Adult day 10 versus day 1 single Caenorhabditis elegans hermaphrodites (rows 1–341 of 1023)

Single whole hermaphrodites at adult day 10, when aging signs and deaths appear, were compared with young adults on day 1. Individual animals were lysed separately and measured by label-free proteomics. The comparison spans the switch from active reproduction to the post-reproductive period, so it mixes aging with changes in germline and yolk production.

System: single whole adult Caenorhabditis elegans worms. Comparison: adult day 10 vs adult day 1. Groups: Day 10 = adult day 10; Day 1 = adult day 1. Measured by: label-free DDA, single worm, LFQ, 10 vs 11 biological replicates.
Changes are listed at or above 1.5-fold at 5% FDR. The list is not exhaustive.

Of 2315 proteins compared, 592 were higher and 431 lower in “Day 10” than in “Day 1”.

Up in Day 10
Gene name,Protein,Fold,Replicates agreeing,q
far-3,Fatty Acid/Retinol binding protein,190-fold,10/10,2e-05
CELE_W05H9.1,Lysosome-Related Organelle protein,180-fold,10/10,7e-18
tep-1,TEP (ThiolEster containing Protein),100-fold,10/10,5e-14
ule-1,Uterine Lumin Expressed/locailized,100-fold,10/10,3e-17
CELE_Y62H9A.5,Conserved secreted protein,73-fold,10/10,1e-16
gst-24,Glutathione S-Transferase,65-fold,10/10,1e-09
C08F11.12/Y45F10C.2,UPF0375 protein C08F11.12,63-fold,10/10,7e-11
C42D4.1,DUF148 domain-containing protein,59-fold,10/10,3e-12
CELE_ZK105.1,DUF19 domain-containing protein,56-fold,10/10,3e-09
lys-7,Lysozyme-like protein 7,56-fold,10/10,3e-12
skpo-1,Peroxidase skpo-1,48-fold,10/10,1e-11
C08A9.10,DUF19 domain-containing protein,47-fold,10/10,2e-06
ttr-6,TransThyretin-Related family domain,47-fold,10/10,4e-12
CELE_E04F6.8,Cuticle protein,46-fold,10/10,6e-12
ule-5,Uterine Lumin Expressed/locailized,43-fold,10/10,6e-15
CELE_E04F6.9,Periplasmic protein,42-fold,10/10,6e-08
CELE_Y62H9A.3,Candidate secreted effector protein,37-fold,10/10,2e-15
far-6,Fatty Acid/Retinol binding protein,36-fold,10/10,4e-11
cht-3,Chitinase-like protein C25A8.4,35-fold,10/10,3e-10
CELE_Y53H1B.2,Slit-like 3 protein,35-fold,10/10,2e-15
vit-5,Vitellogenin-5,30-fold,10/10,1e-09
CELE_Y37D8A.19,Secreted protein,30-fold,10/10,1e-14
B0513.4,Transposase,30-fold,10/10,1e-09
perm-4,PERMeable eggshell,29-fold,10/10,2e-13
ttr-51,TransThyretin-Related family domain,29-fold,10/10,3e-12
F08B12.4,Uncharacterized protein F08B12.4,27-fold,10/10,2e-12
CELE_D1086.3,DUF19 domain-containing protein,27-fold,10/10,4e-10
CELE_F48E3.4,Peptidase S1 domain-containing protein,25-fold,10/10,1e-09
ttr-25,TransThyretin-Related family domain,24-fold,10/10,1e-08
cle-1,CLE-1C protein,23-fold,10/10,3e-14
tbh-1,Tyramine beta-hydroxylase,22-fold,10/10,2e-09
ttr-45,TransThyretin-Related family domain,22-fold,10/10,1e-07
cpi-1,Cystatin cpi-1,19-fold,10/10,3e-08
perm-2,PERMeable eggshell,19-fold,10/10,8e-12
CELE_ZK813.3,FIP (Fungus-Induced Protein) Related,19-fold,10/10,9e-14
ttr-16,Transthyretin-like protein 16,18-fold,10/10,3e-09
CELE_Y62H9A.4,DUF4362 domain-containing protein,18-fold,10/10,5e-14
C39D10.7,Chitin-binding type-2 domain-containing protein,17-fold,10/10,1e-09
lgmn-1,Legumain,17-fold,10/10,7e-11
cyp-14a5,CYtochrome P450 family,15-fold,10/10,0.0008
CELE_T12D8.5,Secreted protein,15-fold,10/10,1e-08
CELE_ZC373.2,Secreted protein,15-fold,10/10,3e-13
ttr-41,TransThyretin-Related family domain,15-fold,10/10,3e-07
vit-2,Vitellogenin-2,14-fold,10/10,2e-08
hsp-43,SHSP domain-containing protein,14-fold,10/10,6e-16
nas-11,Zinc metalloproteinase nas-11,14-fold,10/10,4e-06
vit-4,Vitellogenin-4,13-fold,10/10,2e-07
CELE_F40F8.5,Filaggrin-like,13-fold,10/10,4e-06
pho-14,Intestinal acid PHOsphatase,13-fold,10/10,2e-08
C39E9.8,DUF19 domain-containing protein,13-fold,10/10,4e-13
tag-225,Putative metalloproteinase inhibitor tag-225,12-fold,10/10,6e-10
CELE_Y57G11B.5,DUF19 domain-containing protein,12-fold,10/10,3e-09
CELE_D1054.10,DUF1525 domain-containing protein,12-fold,10/10,6e-14
C53B7.2,TIL domain-containing protein,12-fold,10/10,2e-09
lbp-2,Fatty acid-binding protein homolog 2,11-fold,10/10,4e-09
vit-6,Vitellogenin-6,11-fold,10/10,6e-08
CELE_W01F3.2,Uncharacterized protein,11-fold,10/10,1e-12
CELE_Y105C5A.8,DUF19 domain-containing protein,11-fold,10/10,1e-09
ule-2,Uterine Lumin Expressed/locailized,11-fold,10/10,3e-11
Y52B11A.8,Phospholipase A2-like protein Y52B11A.8,11-fold,10/10,1e-05
col-184,Col_cuticle_N domain-containing protein,11-fold,10/10,5e-14
spp-10,SaPosin-like Protein family,10-fold,10/10,3e-09
ttr-5,Transthyretin-like protein 5,10-fold,10/10,0.0008
sip-1,Stress-induced protein 1,10-fold,10/10,7e-13
ttr-24,TransThyretin-Related family domain,10-fold,10/10,1e-07
ddo-3,D-aspartate oxidase 3,10-fold,10/10,8e-08
tyr-4,TYRosinase,9.8-fold,10/10,5e-14
CELE_Y32F6A.5,Retinoid-inducible serine carboxypeptidase,9.5-fold,10/10,2e-13
ule-3,Uterine Lumin Expressed/locailized,9.5-fold,10/10,1e-12
CELE_T05E12.3,BTB domain-containing protein,9.4-fold,10/10,0.0006
spp-2,Saposin B-type domain-containing protein,9.2-fold,10/10,8e-05
CELE_F55B11.4,UPAR/Ly6 domain-containing protein,9.2-fold,10/10,5e-10
aagr-2,P-type domain-containing protein,9.1-fold,10/10,1e-12
ccg-1,Conserved Cysteine/Glycine domain protein,8.8-fold,10/10,1e-10
fip-5,Fungus-Induced Protein,8.7-fold,10/10,4e-15
ttr-35,TransThyretin-Related family domain,8.5-fold,9/10,0.0009
C46C2.5,DUF19 domain-containing protein,8.5-fold,10/10,1e-05
F37H8.5,GILT-like protein F37H8.5,8.4-fold,10/10,1e-16
lfi-1,Lin-5 (Five) Interacting protein,8.3-fold,10/10,1e-16
ppw-2,Piwi-like protein,8.1-fold,10/10,3e-09
heh-1,Putative protein heh-1,7.7-fold,8/9,0.008
Y37D8A.2,Putative phospholipase B-like 1,7.6-fold,10/10,1e-14
asp-4,Aspartic protease 4,7.6-fold,10/10,2e-10
swm-1,Serine protease inhibitor swm-1,7.5-fold,8/9,0.001
CELE_F25E2.2,Abnormal cell migration protein 18-like fibronectin type I domain-containing protein,7.4-fold,10/10,8e-08
ttr-15,Transthyretin-like protein 15,7.1-fold,10/10,6e-11
cpi-2,Cystatin cpi-2,7-fold,10/10,8e-10
hex-1,Beta-hexosaminidase A,7-fold,10/10,7e-08
ttr-36,TransThyretin-Related family domain,7-fold,8/10,6e-05
CELE_F17E9.4,TransThyretin-Related family domain,6.9-fold,9/9,3e-09
pud-2.1,Protein Up-regulated in Daf-2(Gf),6.8-fold,10/10,9e-09
col-8,Cuticle collagen 8,6.8-fold,9/9,4e-10
spp-14,Saposin B-type domain-containing protein,6.7-fold,10/10,1e-08
hpo-32,Remorin_C domain-containing protein,6.7-fold,10/10,7e-06
CELE_T28A11.2,DUF19 domain-containing protein,6.6-fold,10/10,2e-06
ugt-29,Glucuronosyltransferase,6.6-fold,10/10,2e-05
CELE_ZK822.2,DUF148 domain-containing protein,6.5-fold,10/10,2e-07
ttr-2,Transthyretin-like protein 2,6.4-fold,10/10,3e-10
ttr-47,TransThyretin-Related family domain,6.4-fold,10/10,3e-07
vit-3,Vitellogenin-3,6.3-fold,8/10,0.0001
ttr-46,Transthyretin-like protein 46,6.2-fold,8/10,0.001
ttr-44,TransThyretin-Related family domain,6.2-fold,9/10,9e-06
CELE_D1086.11,DUF19 domain-containing protein,6-fold,10/10,6e-08
pqn-24,Prion-like-(Q/N-rich)-domain-bearing protein,5.9-fold,9/9,0.001
srp-7,SERPIN domain-containing protein,5.9-fold,10/10,1e-09
cpl-1,Cathepsin L-like,5.8-fold,10/10,4e-09
lbp-1,Fatty acid-binding protein homolog 1,5.8-fold,9/10,0.003
brp-1,Bypass of Response to Pheromone in yeast,5.8-fold,10/10,3e-07
B0403.3,Uncharacterized protein B0403.3,5.6-fold,9/10,0.01
pcp-5,Prolyl carboxy peptidase like protein 5,5.6-fold,10/10,9e-09
scav-3,SCAVenger receptor (CD36 family) related,5.5-fold,10/10,8e-13
CELE_Y69H2.3,Follistatin-like domain-containing protein,5.3-fold,10/10,1e-06
CELE_ZK856.7,Secreted protein,5.3-fold,10/10,0.002
ZC412.3,Uncharacterized protein ZC412.3,5.3-fold,9/10,0.0002
glh-4,ATP-dependent RNA helicase glh-4,5.3-fold,10/10,1e-09
ule-4,UPF0375 protein ule-4,5.2-fold,8/10,0.0002
valv-1,LIM zinc-binding domain-containing protein,5.1-fold,10/10,1e-05
sto-1,Stomatin-1,5-fold,10/10,6e-05
lec-5,Galectin,5-fold,10/10,3e-07
lbp-3,Fatty acid-binding protein homolog 3,5-fold,8/10,2e-05
adh-1,Alcohol dehydrogenase 1,5-fold,10/10,7e-12
nrf-5,Nose resistant to fluoxetine protein 5,4.9-fold,10/10,7e-08
cpt-1,Carnitine O-palmitoyltransferase,4.8-fold,10/10,2e-07
sma-1,Spectrin beta chain,4.8-fold,10/10,7e-10
CELE_F55B11.2,DUF19 domain-containing protein,4.7-fold,10/10,9e-09
CELE_T19B10.2,DUF19 domain-containing protein,4.6-fold,10/10,4e-11
CELE_H34I24.2,CUB domain-containing protein,4.6-fold,9/9,2e-06

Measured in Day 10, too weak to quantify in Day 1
Gene,Name,Replicates detected
smc-4,Structural maintenance of chromosomes protein 4,10/10
sep-1,Separin homolog sep-1,10/10
col-118,Col_cuticle_N domain-containing protein,9/10
ttr-17,TransThyretin-Related family domain,10/10
smc-3,Structural maintenance of chromosomes protein 3,10/10
C27B7.9,INSulin related,10/10
clec-146,C-type lectin domain-containing protein,10/10
CELE_Y71H2B.4,Lipoprotein,9/10
rha-1,ATP-dependent RNA helicase A,8/10
C25E10.8,TIL domain-containing protein,10/10
C10G8.4,TIL domain-containing protein,9/10
rme-8,J domain-containing protein,10/10
mre-11,Double-strand break repair protein mre-11,8/10
CELE_F54D5.3,NIM-2 protein,10/10
prp-6,PRP6 homolog,9/10
spp-9,Saposin B-type domain-containing protein,9/10
CELE_ZK970.7,DUF148 domain-containing protein,10/10
ttr-26,TransThyretin-Related family domain,9/10
ttr-54,TransThyretin-Related family domain,10/10
dod-23,Downstream Of DAF-16 (Regulated by DAF-16),10/10
ttr-33,Transthyretin-like protein 33,9/10
thn-2,THaumatiN family,10/10
emr-1,Emerin homolog 1,10/10
CELE_ZK813.7,Neuropeptide-Like Protein,8/10
cnc-6,CaeNaCin (Caenorhabditis bacteriocin),10/10
gsto-3,GST N-terminal domain-containing protein,9/10
spp-15,Saposin B-type domain-containing protein,10/10
CELE_F47G3.4,TIL domain-containing protein,9/10
CELE_Y71H2AM.1,Probable tRNA N6-adenosine threonylcarbamoyltransferase,9/10
ssp-16,Sperm-specific class P protein 16,9/10
F32A5.4,Uncharacterized protein F32A5.4,9/10
CELE_T24B8.3,Prothymosin alpha,10/10
nape-2,N-acyl-phosphatidylethanolamine-hydrolyzing phospholipase D 2,9/10
Y73F4A.1,DOMON domain-containing protein Y73F4A.1,10/10
CELE_Y22D7AR.10,Toxin,8/10
srp-1,SERPIN domain-containing protein,10/10
ins-7,Insulin-like peptide 7,10/10
mut-7,Exonuclease mut-7,9/10
lec-11,Galectin,10/10
cash-1,WD_REPEATS_REGION domain-containing protein,9/10
CELE_F53C11.9,TIL domain-containing protein,8/10
CELE_H29C22.1,NTF2-like domain-containing protein,8/10
clec-222,C-type LECtin,10/10
CELE_F35E12.6,CUB_2 domain-containing protein,8/10
rab-6.2,Ras-related protein rab-6.2,9/10
unc-33,Protein unc-33,8/10
T28D9.4,Uncharacterized protein T28D9.4,8/10
spp-1,Saposin B-type domain-containing protein,9/10
sysm-1,SYstemic Stress signaling Mediator,10/10
hsp-16.1/hsp-16.2,Heat shock protein Hsp-16.1/Hsp-16.11,9/10
cyn-11,Peptidyl-prolyl cis-trans isomerase 11,9/10
C04H5.7,Toxin,10/10
rpb-6,"Probable DNA-directed RNA polymerases I, II, and III subunit RPABC2",8/10
CELE_Y43F8B.11,DUF19 domain-containing protein,9/10
inx-8,Innexin-8,9/10
sup-1,Protein SUP-1,9/10
pvf-1,PDGF_2 domain-containing protein,10/10
T05G5.5,Uncharacterized protein T05G5.5,8/10
mrp-2,ABC-type glutathione-S-conjugate transporter,9/10
vha-1,V-type proton ATPase 16 kDa proteolipid subunit c 1,10/10
C50D2.7,Probable ADP-dependent glucokinase,9/10

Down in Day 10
Gene name,Name,Fold,Replicates agreeing,q
acdh-1,Acyl CoA DeHydrogenase,45-fold,10/10,3e-14
pmt-1,Phosphoethanolamine N-methyltransferase 1,34-fold,5/5,9e-14
bcat-1,"Branched-chain-amino-acid aminotransferase, cytosolic",24-fold,2/2,2e-09
C30G12.2,"DeHydrogenases, Short chain",18-fold,4/4,4e-06
sur-5,Acetoacetyl-CoA synthetase,17-fold,2/2,9e-10
dct-18,"DAF-16/FOXO Controlled, germline Tumor affecting",14-fold,9/9,1e-12
lys-4,LYSozyme,13-fold,7/7,1e-09
K12H4.7,Putative serine protease K12H4.7,11-fold,2/2,5e-07
fat-2,Delta(12) fatty acid desaturase fat-2,10-fold,4/4,4e-07
txdc-12.1,Thioredoxin domain-containing protein,10-fold,7/7,3e-13
asp-1,Aspartic protease 1,9.5-fold,10/10,1e-06
mthf-1,Probable methylenetetrahydrofolate reductase (NADPH),8.9-fold,10/10,4e-10
ctsa-2,Carboxypeptidase,7.6-fold,10/10,3e-14
pmp-5,ABC transmembrane type-1 domain-containing protein,7.5-fold,9/9,3e-09
CELE_ZK6.11,CUB_2 domain-containing protein,6.9-fold,8/8,1e-10
rpl-23A.1,Large ribosomal subunit protein uL23A,5.6-fold,10/10,2e-15
rpl-11.1,Large ribosomal subunit protein uL5A,5.5-fold,2/2,0.001
acs-5,Arachidonate--CoA ligase,5.3-fold,8/8,4e-10
clu-1,Clustered mitochondria protein homolog,5.3-fold,10/10,2e-14
msra-1,Peptide-methionine (S)-S-oxide reductase,5.2-fold,10/10,2e-10
fkb-5,Peptidylprolyl isomerase,5.2-fold,9/9,1e-11
rpl-38,Large ribosomal subunit protein eL38,5.1-fold,10/10,4e-15
asp-13,Peptidase A1 domain-containing protein,5.1-fold,4/4,4e-07
idh-1,Isocitrate dehydrogenase,5.1-fold,10/10,9e-15
rpl-27,Large ribosomal subunit protein eL27,5-fold,10/10,4e-15
R102.4,Uncharacterized protein R102.4,4.9-fold,7/7,1e-12
rpl-28,Large ribosomal subunit protein eL28,4.9-fold,10/10,1e-11
dpy-18,Prolyl 4-hydroxylase subunit alpha-1,4.9-fold,10/10,3e-09
cpr-5,Cathepsin B-like cysteine proteinase 5,4.8-fold,10/10,3e-09
dpyd-1,Dihydropyrimidine dehydrogenase [NADP(+)],4.8-fold,10/10,1e-07
rpl-12,Large ribosomal subunit protein uL11,4.8-fold,10/10,4e-17
sams-1,Probable S-adenosylmethionine synthase 1,4.8-fold,10/10,5e-10
rpl-18A,Large ribosomal subunit protein eL20,4.8-fold,10/10,2e-17
CELE_F28H7.3,Lipase_3 domain-containing protein,4.7-fold,2/2,3e-05
gst-26,Glutathione S-Transferase,4.7-fold,9/9,2e-08
rpl-24,Large ribosomal subunit protein eL24,4.7-fold,9/9,5e-15
rpl-14,60S ribosomal protein L14,4.6-fold,10/10,9e-16
rpl-37A,Large ribosomal subunit protein eL43,4.6-fold,9/9,5e-09
rpl-34,60S ribosomal protein L34,4.5-fold,10/10,4e-17
rps-20,40S ribosomal protein S20,4.4-fold,10/10,2e-16
rpl-18,Large ribosomal subunit protein eL18,4.4-fold,10/10,6e-17
rpl-13A,Large ribosomal subunit protein uL13,4.4-fold,10/10,3e-17
pod-2,Acetyl-CoA carboxylase,4.3-fold,10/10,2e-11
rpl-6,Large ribosomal subunit protein eL6,4.3-fold,10/10,4e-17
cdd-1,Cytidine deaminase,4.3-fold,2/2,1e-05
dylt-1,DYnein Light chain (Tctex type),4.2-fold,10/10,3e-07
rpl-11.2,Large ribosomal subunit protein uL5B,4.2-fold,10/10,3e-20
rpl-35,Large ribosomal subunit protein uL29,4.1-fold,10/10,6e-16
rps-7,Small ribosomal subunit protein eS7,4.1-fold,10/10,2e-16
dsc-4,Microsomal triglyceride transfer protein homolog,4.1-fold,8/8,2e-10
rpl-37.2,Large ribosomal subunit protein eL37,4.1-fold,10/10,3e-11
rpl-19,Large ribosomal subunit protein eL19,4.1-fold,10/10,9e-16
tdo-2,"Tryptophan 2,3-dioxygenase",4.1-fold,8/8,3e-08
rps-10,S10_plectin domain-containing protein,4-fold,10/10,4e-16
rpl-30,60S ribosomal protein L30,4-fold,10/10,6e-15
rpl-36,Large ribosomal subunit protein eL36,3.9-fold,10/10,1e-16
rpl-7A,Large ribosomal subunit protein eL8,3.9-fold,10/10,6e-17
rpl-23A.2,Large ribosomal subunit protein uL23B,3.9-fold,10/10,4e-15
asp-2,Peptidase A1 domain-containing protein,3.9-fold,10/10,3e-06
pdi-2,Protein disulfide-isomerase 2,3.8-fold,10/10,2e-15
rpl-3,Large ribosomal subunit protein uL3,3.8-fold,10/10,3e-17
rpl-13,Large ribosomal subunit protein eL13,3.8-fold,10/10,6e-16
rpl-7,Large ribosomal subunit protein uL30,3.8-fold,10/10,5e-17
rpl-22,Large ribosomal subunit protein eL22,3.8-fold,10/10,1e-12
txdc-12.2,ThioredoXin Domain Containing protein homolog,3.8-fold,9/9,9e-07
his-24,Histone 24,3.8-fold,6/6,5e-08
aco-1,Cytoplasmic aconitate hydratase,3.7-fold,10/10,4e-12
Y75B8A.31,FAM172 family protein homolog Y75B8A.31,3.7-fold,7/7,1e-06
rps-28,Small ribosomal subunit protein eS28,3.7-fold,10/10,5e-10
adk-1,Adenosine kinase,3.7-fold,10/10,1e-13
eef-1B.1,Probable elongation factor 1-beta/1-delta 1,3.6-fold,10/10,1e-11
C01G10.9,Methylthioribose-1-phosphate isomerase,3.6-fold,2/2,0.0002
rpl-5,Large ribosomal subunit protein uL18,3.6-fold,10/10,1e-14
hphd-1,"Hydroxyacid-oxoacid transhydrogenase, mitochondrial",3.6-fold,10/10,3e-07
rps-12,Small ribosomal subunit protein eS12,3.5-fold,10/10,4e-14
cyn-6,Peptidyl-prolyl cis-trans isomerase 6,3.5-fold,6/6,1e-05
ugt-49,UDP-glucuronosyltransferase,3.5-fold,7/7,8e-13
rpl-17,Large ribosomal subunit protein uL22,3.5-fold,10/10,3e-13
ilys-5,Lysozyme,3.5-fold,9/9,7e-06
acs-13,Arachidonate--CoA ligase,3.5-fold,10/10,3e-12
acs-19,Acetyl-coenzyme A synthetase,3.5-fold,6/6,4e-09
F09B12.3,Putative phospholipase B-like 2,3.5-fold,10/10,2e-12
rps-16,Small ribosomal subunit protein uS9,3.5-fold,10/10,2e-13
rpl-9,Large ribosomal subunit protein uL6,3.5-fold,10/10,1e-13
rps-6,Small ribosomal subunit protein eS6,3.4-fold,10/10,6e-16
pyr-1,Multifunctional protein pyr-1,3.4-fold,10/10,7e-13
mrpl-34,L51_S25_CI-B8 domain-containing protein,3.4-fold,8/8,5e-09
rpl-10L,Large ribosomal subunit protein uL16,3.4-fold,10/10,1e-13
spds-1,PABS domain-containing protein,3.4-fold,8/8,2e-08
rps-8,Small ribosomal subunit protein eS8,3.3-fold,10/10,4e-16
ahcy-1,Adenosylhomocysteinase,3.3-fold,10/10,2e-15
rpl-4,Large ribosomal subunit protein uL4,3.3-fold,10/10,2e-17
C31C9.2,D-3-phosphoglycerate dehydrogenase,3.3-fold,10/10,2e-11
rps-18,40S ribosomal protein S18,3.3-fold,10/10,1e-16
rla-2,60S acidic ribosomal protein P2,3.3-fold,10/10,4e-05
rack-1,Small ribosomal subunit protein RACK1,3.3-fold,10/10,5e-13
rps-13,Small ribosomal subunit protein uS15,3.3-fold,10/10,2e-15
rpl-35A,Large ribosomal subunit protein eL33,3.2-fold,10/10,9e-11
rpl-10a,Large ribosomal subunit protein uL1,3.2-fold,10/10,6e-12
rps-22,"Ribosomal Protein, Small subunit",3.2-fold,10/10,4e-13
let-767,Very-long-chain 3-oxooacyl-coA reductase let-767,3.2-fold,10/10,5e-14
rps-4,Small ribosomal subunit protein eS4,3.2-fold,10/10,1e-16
rps-23,Small ribosomal subunit protein uS12,3.2-fold,10/10,8e-13
pmt-2,Phosphoethanolamine N-methyltransferase 2,3.2-fold,10/10,4e-07
rps-19,Small ribosomal subunit protein eS19,3.2-fold,10/10,4e-12
mtrr-1,Methionine synthase reductase,3.2-fold,10/10,9e-13
rpl-26,Large ribosomal subunit protein uL24,3.1-fold,10/10,3e-11
lbp-7,Fatty acid-binding protein homolog 7,3.1-fold,8/8,4e-08
trap-2,Translocon-associated protein subunit beta,3.1-fold,10/10,1e-13
rps-3A,Small ribosomal subunit protein eS1,3.1-fold,10/10,6e-16
alh-12,Aldedh domain-containing protein,3.1-fold,10/10,5e-09
sec-61.b,Protein transport protein Sec61 subunit beta,3.1-fold,8/8,0.0001
fbxa-72,FTH domain-containing protein,3-fold,2/2,4e-06
rps-30,40S ribosomal protein S30,3-fold,10/10,2e-09
rps-3,Small ribosomal subunit protein uS3,3-fold,10/10,2e-13
acbp-1,Acyl-CoA-binding protein homolog 1,3-fold,10/10,1e-13
rps-9,Small ribosomal subunit protein uS4,3-fold,10/10,4e-15
rps-26,Small ribosomal subunit protein eS26,3-fold,10/10,5e-13
rps-0,Small ribosomal subunit protein uS2,3-fold,10/10,3e-15
rplp-2.1,Large ribosomal subunit protein P2,2.9-fold,10/10,7e-11
rps-14,Small ribosomal subunit protein uS11,2.9-fold,10/10,3e-12
cysl-2,Bifunctional L-3-cyanoalanine synthase/cysteine synthase,2.9-fold,9/9,5e-05
rps-11,40S ribosomal protein S11,2.9-fold,10/10,3e-15
CELE_Y22D7AL.10,10 kDa chaperonin,2.9-fold,10/10,1e-14
pcp-1,Putative serine protease pcp-1,2.9-fold,8/8,7e-06
rpl-31,Large ribosomal subunit protein eL31,2.9-fold,10/10,8e-10
rplp-0,Large ribosomal subunit protein uL10,2.8-fold,10/10,8e-15

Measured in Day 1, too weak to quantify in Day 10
Gene name,Protein name,Replicates detected
col-92,Col_cuticle_N domain-containing protein,11/11
xdh-1,Xanthine dehydrogenase,11/11
sec-61.G,Protein transport protein Sec61 subunit gamma,11/11
fat-6,Delta(9)-fatty-acid desaturase fat-6,11/11
clec-47,C-type lectin domain-containing protein,11/11
fat-1,Omega-3 fatty acid desaturase fat-1,11/11
CELE_F08F3.4,Epimerase domain-containing protein,11/11
CELE_E01G4.6,CPG4 domain-containing protein,11/11
C39B5.5,Cystatin,11/11
nlp-24,Neuropeptide-Like Protein,11/11
rml-3,L-RhaMnose biosynthetic pathway,10/11
CELE_R07E4.3,Complex III subunit 8,10/11
sams-3,Probable S-adenosylmethionine synthase 3,10/11
otub-1,Ubiquitin thioesterase otubain-like,9/11
col-119,Col_cuticle_N domain-containing protein,11/11
F45G2.8,Mitochondrial import inner membrane translocase subunit tim-16,9/11
rpac-19,Probable DNA-directed RNA polymerases I and III subunit RPAC2,9/11
CELE_F56D3.1,Apple domain-containing protein,11/11
acox-1.5,Probable acyl-coenzyme A oxidase acox-1.5,11/11
phat-4,PHAryngeal gland Toxin-related,10/11
rhr-1,Ammonium_transp domain-containing protein,11/11
CELE_F10E7.6,Uncharacterized protein,9/11
CELE_Y16B4A.2,Carboxypeptidase,11/11
acox-1.2,Acyl-coenzyme A oxidase acox-1.2,9/11
CELE_F21C10.9,N-acetyltransferase domain-containing protein,11/11
C05C8.7,Mannose-6-phosphate isomerase,11/11

Secreted proteins such as far-3, transthyretin-related proteins, vitellogenin-5 and lysozyme lys-7 accumulate strongly in old worms, while ribosomal proteins and fatty acid desaturases (fat-1, fat-2, fat-6) decline. The intestinal metabolic enzymes acdh-1, pmt-1 and bcat-1 are among the largest decreases.